# T-complex protein 1 subunit delta (CCT4), Macaca fascicularis

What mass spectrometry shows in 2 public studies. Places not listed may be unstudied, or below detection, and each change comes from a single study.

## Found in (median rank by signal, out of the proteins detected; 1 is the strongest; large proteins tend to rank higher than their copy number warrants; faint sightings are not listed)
spinal cord — no. 440 of 5200 (1 study)
cerebral cortex — no. 470 of 5300 (1 study)

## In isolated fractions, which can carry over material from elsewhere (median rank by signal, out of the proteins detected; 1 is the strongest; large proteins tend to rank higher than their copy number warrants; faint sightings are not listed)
cerebral cortex, synaptosomes — no. 580 of 7900 (1 study)